## lysS (Lysine--tRNA ligase) in Staphylococcus aureus

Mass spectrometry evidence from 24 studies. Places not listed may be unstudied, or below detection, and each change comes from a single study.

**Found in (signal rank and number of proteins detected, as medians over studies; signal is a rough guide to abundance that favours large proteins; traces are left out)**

• cultured cells [no. 130 of 1300 (22 studies, middle half 120 to 210)]

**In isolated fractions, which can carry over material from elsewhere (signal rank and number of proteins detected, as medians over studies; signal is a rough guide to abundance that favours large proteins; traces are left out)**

• cultured cells, insoluble fraction [no. 52 of 600 (1 study)]
• cultured cells, cell surface [no. 120 of 750 (1 study)]
• cultured cells, cytoplasm [no. 130 of 730 (1 study)]
• cultured cells, culture medium [no. 190 of 1000 (2 studies, 180 to 190)]

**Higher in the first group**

• nanopillar surface NW-850-5 vs smooth titanium control surface, in Staphylococcus aureus Newman cells recovered from titanium discs after 24 h: 1.4x (n=3)

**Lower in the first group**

• 6 h vs 3 h of growth, in secreted proteins from Staphylococcus aureus USA300 LAC cultures grown in TSB: 5.9x (n=4)
• 16 h vs 3 h of growth, in secreted proteins from Staphylococcus aureus USA300 LAC cultures grown in TSB: 2.5x (n=4)
• growth in milk vs growth on BHI, in Staphylococcus aureus JE2 (MRSA) cultures grown on agar: 2.2x (n=5)
• growth in milk vs growth on bovine serum, in Staphylococcus aureus JE2 (MRSA) cultures grown on agar: 1.8x (n=5)